## Solanum lycopersicum LOC101258673 (Aspartic proteinase)

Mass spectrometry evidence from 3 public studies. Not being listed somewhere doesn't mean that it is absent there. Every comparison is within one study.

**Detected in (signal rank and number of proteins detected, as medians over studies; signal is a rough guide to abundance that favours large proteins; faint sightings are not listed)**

leaf — rank 130 of 2100 (1 study)
stamen — rank 210 of 2100 (1 study)

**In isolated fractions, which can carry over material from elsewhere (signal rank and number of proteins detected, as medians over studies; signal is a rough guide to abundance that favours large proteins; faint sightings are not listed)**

phloem exudate — rank 330 of 1900 (1 study)